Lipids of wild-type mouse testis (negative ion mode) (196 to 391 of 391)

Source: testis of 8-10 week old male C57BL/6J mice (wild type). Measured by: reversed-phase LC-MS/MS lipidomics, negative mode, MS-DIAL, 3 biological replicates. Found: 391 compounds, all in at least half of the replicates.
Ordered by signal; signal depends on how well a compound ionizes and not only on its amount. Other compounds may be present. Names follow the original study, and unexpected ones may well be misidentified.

PI 34:3; PE 16:0_20:5; FA 24:4; PC 16:0_18:3; PI 17:0_20:4; LPS 16:0; OxPG 16:0_20:3+2O; CL 16:0_16:0_16:0; PC 18:0_22:4; PC 18:0_24:5; PE O-16:0_22:3; PE 17:0_20:4; PC O-18:1/20:4; SM 14:2;O2/20:0; LPE 22:5; PE 18:1_24:5; PC 16:0_30:5; Cer 18:1;O2/20:0; CL 18:2_18:2_18:2_20:5; PC 18:0_20:2; PG 18:1_22:6; HexCer 18:1;O2/22:0; CL 18:2_18:2_18:2_22:5; MGDG O-14:0_16:0; PS 40:9; PC O-18:0/22:6; PC O-18:1/18:1.
PC O-18:1/22:5; CL 32:0_34:1; SM 18:1;O2/23:0; PC 18:1_24:5; PE O-16:1/18:2; FA 20:2; PE O-18:2/24:5; PI O-42:8; PC 20:4_24:4; HexCer 20:2;O2/22:0; PS 42:9; PE O-18:3_20:4; PE 16:0_16:0; PE O-16:1/20:3; PE O-14:0_22:5; PG 20:2_22:6; PE O-18:0_24:5; Cer 18:2;O2/24:1; PC 20:4_28:5; PE O-18:1_20:3; CL 18:1_18:1_18:1_20:4; PE 22:5_22:5; LPC 22:5; SM 32:1;O2; Cholesterol sulfate; CL 18:1_18:1_18:1_18:2; PE-Cer 34:1;O2.
PE 18:0_24:5; PG 20:4_22:6; PC 39:5; LPS 18:0; CL 16:0_16:0_16:0_22:6; PI 18:0_18:2; PE O-16:1/20:5; PE O-16:0/16:1; PC O-18:0/20:4; PE 16:0_24:4; LPE O-18:1; PG 16:0_18:0; PC 18:0_18:0; PC 22:5_22:6; PC 17:0_18:1; Cer 18:1;O2/22:1; PE 16:1_20:4; LPE 22:6; Cer 18:1;O2/14:0; CL 32:0_36:3; PC 33:0; PC 16:0_17:1; CL 16:1_18:1_18:1_18:2; PE 18:0_20:1; FA 26:5; SM 40:2;O2; LPC 18:2.
LPA 18:0; SM 33:1;O2; PE O-18:3_22:6; PI 16:1_20:4; PI 18:1_22:6; LPC 20:4; PG 18:2_22:6; PI 18:0_18:0; PE 16:0_16:1; PC O-18:0/22:5; PI 40:7; SM 34:1;O3; CL 18:1_20:3_18:1_20:3; DLCL 38:5; OxPC 16:0_20:4+1O; DLCL 38:4; PE O-18:1/24:4; PE O-18:1/18:1; CL 18:2_18:2_18:2_22:3; PC 22:5_22:5; PS 18:0_20:4;O3; PC 16:0_28:5; HBMP 16:0/16:0-16:0; CL 34:2_36:4; HexCer 41:1;O2; PG 14:0_16:0; SM 42:1;O2.
PE 20:1_22:5; PE O-16:0/18:2; PE O-16:1/16:0; SM 18:1;O2/28:5; OxPC 16:0_18:2+1O; PG 16:0_16:1; Cer 18:1;O2/24:5; PG 16:0_18:2; PE O-18:0_24:4; PI 38:7; PC O-18:0/16:0; FA 28:6; LPG 22:5; PS 16:0_18:2; HexCer 36:1;O2; PE O-18:0_18:2; PE O-18:0/18:1; PE O-16:0/20:1; LPG 22:6; PE 18:2_22:6; PI 16:0_20:5; HexCer 16:1;O2/18:0; LPI 20:4; DLCL 46:11; PS 22:5_22:6; PG 18:0_18:1; LPE O-18:0.
FA 26:4; OxPI 18:1_20:3+2O; FA 32:5; FA 22:3; PS 20:4_22:6; PC 20:1_22:5; FA 30:6; PC O-16:1_24:4; PE O-18:2_24:4; PC O-16:1_24:5; PE 20:1_22:6; PC O-18:1/20:3; CL 34:3_36:4; LPC 22:6; PC 18:1_24:4; OxPC 16:0_22:5;O2; PI 16:0_20:1; PC O-18:1/22:6; PS 16:0_16:0; PE 18:1_20:1; PE O-14:1_22:6; PE 18:1_24:4; PE 20:2_22:6; PE O-18:1_18:2; PE O-15:0_22:6; PI O-18:1_20:3; PE 18:2_18:2.
PE 18:0_24:4; OxPC 16:0_18:2+2O; PE 22:1_22:1; PC 20:2_22:6; FA 24:1; OxPC 18:1_18:2+1O; PC 16:1_18:2; PC 18:0_24:4; PG 18:2_18:2; PE O-16:0/20:3; Cer 33:0;O3; PE 18:0_20:2; PI O-16:0_20:3; LPI 18:1; FA 18:4; LPC 20:3; LPS 22:6; OxPE 16:0_22:5+2O; OxPC 16:0_20:3+2O; PG 18:1_20:3; PS 22:6_22:6; PC 16:0_24:3; PI 18:0_20:2; PG 18:1_18:1; PC 20:2_20:2; PC O-16:0/20:3; PG 18:1_18:2.
LPE 18:2; PI 17:0_20:3; LPE 20:3; PE 17:0_18:2; PE O-18:3_24:5; PC 18:2_24:5; PE 16:1_18:2.